== Protein containing ALS2cr12 (ALS2CR12) signature (B0507.8), Caenorhabditis elegans [Q22882] ==

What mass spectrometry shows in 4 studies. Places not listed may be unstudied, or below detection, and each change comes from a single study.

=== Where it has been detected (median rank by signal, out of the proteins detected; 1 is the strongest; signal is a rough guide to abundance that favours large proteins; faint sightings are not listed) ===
- adult worm | rank 1000 of 2100 (1 study)

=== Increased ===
- lin-52(n771) mutant vs wild type, both UV-B irradiated (60 mJ/cm2, 6 h), in whole L1 larvae of Caenorhabditis elegans: 2.1-fold (n=5)
- day 6 vs day 0, wild type, in insoluble protein aggregates from Caenorhabditis elegans: 9.7-fold (n=3)
- tif-1A RNAi vs control RNAi at adult day 12, in whole adult Caenorhabditis elegans worms fed E. coli HT115: 1.8-fold (n=5)

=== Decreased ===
- UV-B (60 mJ/cm2, 6 h) vs mock treatment, in whole L1 larvae of Caenorhabditis elegans lin-52(n771) mutants: 2-fold (n=5)
- adult day 12 vs adult day 2, both control RNAi, in whole adult Caenorhabditis elegans worms fed E. coli HT115: 1.5-fold (n=5)